sumo3 Small ubiquitin-related modifier 3, Xenopus laevis

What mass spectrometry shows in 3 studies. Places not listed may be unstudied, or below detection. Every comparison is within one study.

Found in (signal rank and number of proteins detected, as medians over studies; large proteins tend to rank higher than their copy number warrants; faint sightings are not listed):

  oocytes — rank 1800 of 5100 (1 study)

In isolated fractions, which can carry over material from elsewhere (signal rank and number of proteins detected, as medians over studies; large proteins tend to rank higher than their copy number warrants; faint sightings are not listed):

  egg extract, chromatin — rank 38 of 1100 (1 study)

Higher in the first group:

  sucrose gradient fraction 10 of interphase egg extract from Xenopus laevis; Ran-L43E and PEG 3350 (lamin assembly conditions) vs buffer only: 6.4x (n=3)